**Disintegrin and metalloproteinase domain-containing protein 19 (ADAM19) in Homo sapiens**

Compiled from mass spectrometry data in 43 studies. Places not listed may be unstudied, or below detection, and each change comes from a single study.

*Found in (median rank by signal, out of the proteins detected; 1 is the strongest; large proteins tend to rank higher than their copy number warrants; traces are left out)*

* cardiac organoids [#2600 of 6600 (1 study)]
* blood neutrophils [#3000 of 5000 (1 study)]
* CD8+ CAR-T cells [#3400 of 6400 (1 study)]
* kidney tubular epithelial cells [#4500 of 9200 (1 study)]
* neutrophils [#3500 of 5000 (1 study)]
* mesenchymal stem cells [#4500 of 6800 (1 study)]
* A375 cells [#5900 of 9000 (1 study)]
* HT-1080 cells [#5700 of 8500 (2 studies, 5300 to 6200)]

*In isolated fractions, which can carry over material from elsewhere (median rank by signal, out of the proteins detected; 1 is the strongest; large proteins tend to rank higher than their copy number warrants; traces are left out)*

* fibroblasts, culture medium [#120 of 1300 (1 study)]
* myoblasts, membranes [#610 of 3000 (1 study)]
* LS1034 cells, culture medium [#1400 of 5700 (1 study)]

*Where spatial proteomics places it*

* plasma membrane [U2OS cells]

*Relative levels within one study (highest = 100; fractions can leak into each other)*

* CCRF-HSB-2 cells 100, MN-60 cells 72, TALL-104 cells 67, COG-LL-332h cells 63, down to MOLT-14 cells 8

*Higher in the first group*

* human clear cell renal cell carcinoma (ccRCC) cell line cells | STBD1 siRNA knockdown vs control siRNA | 1.8-fold (n=3)
* human GSC456 glioblastoma stem cells | YRDC knockdown vs control knockdown, both in high threonine medium | 1.3-fold (n=4)
* human Hs578T breast cancer cells | CD44 siRNA knockdown vs control | 2-fold (n=3)
* human HT-1080 fibrosarcoma cells | elesclomol with CuCl2 vs vehicle (DMSO) | 1.4-fold (n=3)
* serum-free conditioned medium of human HTB94 chondrosarcoma cells | ADAM15 siRNA knockdown vs non-targeting control siRNA | 1.8-fold (n=3)
* human Huh7 hepatoma cells | 10 mM FAC vs untreated | 1.7-fold (n=4)
* human Huh7 hepatoma cells | 10 mM FAC with copper vs untreated | 2-fold (n=4)
* human Ff-I01 iPSCs differentiated into hepatocyte-like cells in 2D culture | day 4 of differentiation vs day 0 iPSCs | 3.9-fold (n=2)
* human Ff-I01 iPSCs differentiated into hepatocyte-like cells in 2D culture | day 7 of differentiation vs day 0 iPSCs | 2.3-fold (n=3)
* human Ff-I01 iPSCs differentiated into hepatocyte-like cells in 2D culture | day 9 of differentiation vs day 0 iPSCs | 1.7-fold (n=3)
* human K029A melanoma cells | pitavastatin (24 h) vs DMSO, in BRAF-inhibitor resistant cells | 2.5-fold (n=3)
* human K029A melanoma cells | chronic BRAF-inhibitor resistant vs parental, both DMSO-treated | 3.1-fold (n=3)
* culture medium of human kidney PDGFRβ+ mesenchymal cells | TGF-β1 (48 h) vs untreated | 1.6-fold (n=3)
* culture medium of human kidney PDGFRβ+ mesenchymal cells | TGF-β1 (72 h) vs untreated | 1.9-fold (n=3)
* human LX2 hepatic stellate cells | TGFb vs serum-free medium alone | 3.9-fold (n=3)
* conditioned medium of human LX-2 hepatic stellate cell line | TGF-β1 vs untreated | 2.4-fold (n=4)
* IL-2 expanded human MAIT cells isolated from blood and cultured | stimulation (anti-CD3/CD28, IL-12, IL-18, 18 h) vs IL-2 only | 2.1-fold (n=4)
* human SH-SY5Y neuroblastoma cells | differentiation for 10 days vs undifferentiated, wild type | 1.7-fold (n=3)
* small extracellular vesicles from human triple-negative breast cancer cells | chloroquine vs untreated | 1.5-fold (n=3)
* human umbilical vein endothelial cells (HUVEC) cultured under flow or static conditions | laminar shear stress vs static | 4.3-fold (n=4)
* human umbilical vein endothelial cells (HUVEC) cultured under flow or static conditions | laminar vs oscillatory shear stress | 3.7-fold (n=4)

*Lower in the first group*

* human A431 epidermoid carcinoma cells | gefitinib (24 h) vs untreated, both with control siRNA | 1.7-fold (n=3)
* human A431 epidermoid carcinoma cells | gefitinib (48 h) vs untreated, both with control siRNA | 2.2-fold (n=3)
* NP-40-soluble fraction of human IMR90 lung fibroblasts | replicative senescent vs proliferative, both ATP-supplemented | 1.6-fold (n=4)
* proliferative early-passage human IMR90 lung fibroblasts | Inflachromene (5 days) vs untreated | 2.1-fold (n=3)
* proliferative early-passage human IMR90 lung fibroblasts | serum starvation (0.01% FBS, 1 day) vs complete medium | 1.8-fold (n=3)
* human K029A melanoma cells | pitavastatin plus GGPP vs pitavastatin alone, in BRAF-inhibitor resistant cells | 3.6-fold (n=3)
* immortalized human KM155C25 skeletal muscle satellite cells | differentiation day 1 (24 h) vs proliferating myoblasts (day -1) | 1.6-fold (n=3)
* immortalized human KM155C25 skeletal muscle satellite cells | differentiation day 2 (48 h) vs proliferating myoblasts (day -1) | 1.4-fold (n=3)
* immortalized human KM155C25 skeletal muscle satellite cells | differentiation day 3 (72 h) vs proliferating myoblasts (day -1) | 1.7-fold (n=3)
* immortalized human KM155C25 skeletal muscle satellite cells | differentiation day 4 (96 h) vs proliferating myoblasts (day -1) | 1.7-fold (n=3)
* human LX2 hepatic stellate cells | A-83-01 vs no inhibitor, both with TGFb | 3.4-fold (n=3)
* human LX2 hepatic stellate cells | 25% cell-free amniotic fluid vs none, both with TGFb | 2-fold (n=3)
* serum-free culture medium of human MDA-MB-231 breast cancer cells | palbociclib (7 days) vs DMSO | 1.8-fold (n=3)
* conditioned medium of human pancreatic stellate cells | crenolanib vs PDGFB | 1.9-fold (n=3)
* human UM-Chor1 chordoma cells expressing Cas9 | TBXT-inhibiting DARPin D4 vs control DARPin E3_5, both with non-targeting sgRNA | 4.2-fold (n=3)
* human UM-Chor1 chordoma cells expressing Cas9 | TBXT-inhibiting DARPin D4 vs control DARPin E3_5, both with IGFBP3 knockout | 4.9-fold (n=3)
* secreted proteins in culture medium of human WI-26 fibroblasts | GRASP55 knockout vs wild type | 1.7-fold (n=4)

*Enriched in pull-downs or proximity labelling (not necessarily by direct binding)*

* streptavidin pull-downs from ER membrane fractions of human HEK293T cells treated with oleic acid | TurboID-TMEM120A vs TurboID-NES | quantified only in TMEM120A (n=3)

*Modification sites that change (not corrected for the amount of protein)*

* S802 phosphorylation (Q9H013): human RPE-1 retinal pigment epithelial cells | DYRK1A(WT)-SFB overexpression vs parental | 1.9-fold higher (n=4)
* S802 phosphorylation (Q9H013): human RPE-1 retinal pigment epithelial cells | kinase-dead DYRK1A(K188R)-SFB vs wild-type DYRK1A-SFB overexpression | 3-fold lower (n=4)
* S802 phosphorylation (Q9H013): human SW-480 colorectal adenocarcinoma cells | LB-100 (4 µM, 12 h) vs untreated | 2.2-fold lower (n=4)
* S802 phosphorylation (Q9H013): human U251 glioblastoma cells | 10 µM ALGERNON (72 h) vs untreated | 1.7-fold higher (n=4)
* S818 phosphorylation (Q9H013): human cardiac myocytes (HCM) in culture | 10% serum (10 min) vs untreated | 2.3-fold lower (n=4)
* T769 phosphorylation (Q9H013): human retinal pigment epithelial cells | USP7 inhibitor (2 h) vs untreated | 2.2-fold lower (n=3)
* T769 phosphorylation (Q9H013): human retinal pigment epithelial cells | USP7 inhibitor (4 h) vs untreated | 2-fold lower (n=2)
* T779 phosphorylation (Q9H013): human NCI-H358 lung cancer cells | MRTX1257 (24 h) vs DMSO | 2.4-fold lower (n=4)
* T779 phosphorylation (Q9H013): human NCI-H358 lung cancer cells | MRTX1257 (72 h) vs DMSO | 2.1-fold lower (n=4)
* T779 phosphorylation (Q9H013): human ML-1 cells | 10% serum (10 min) vs untreated | 2.2-fold lower (n=4)
* T779 phosphorylation (Q9H013): human RPE1 epithelial cells | DYRK1B-SFB overexpression (doxycycline, 36 h) vs DYRK1B control line | 1.4-fold higher (n=2)
* T779 phosphorylation (Q9H013): human RPE-1 retinal pigment epithelial cells | DYRK1A(WT)-SFB overexpression vs parental | 2-fold higher (n=4)
* T779 phosphorylation (Q9H013): human RPE-1 retinal pigment epithelial cells | kinase-dead DYRK1A(K188R)-SFB vs wild-type DYRK1A-SFB overexpression | 3.3-fold lower (n=4)
* T779 phosphorylation (Q9H013): human SW-480 colorectal adenocarcinoma cells | LB-100 (4 µM, 12 h) vs untreated | 1.8-fold lower (n=4)